**Olfactomedin-like protein 2A (OLFML2A) in Sus scrofa**

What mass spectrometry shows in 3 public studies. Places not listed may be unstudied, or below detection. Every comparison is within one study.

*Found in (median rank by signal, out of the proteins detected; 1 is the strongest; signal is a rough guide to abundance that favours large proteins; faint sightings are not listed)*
granulosa cells; #2000 of 4300 (1 study)
lung; #3100 of 4600 (1 study)
lung; #4300 of 6100 (1 study)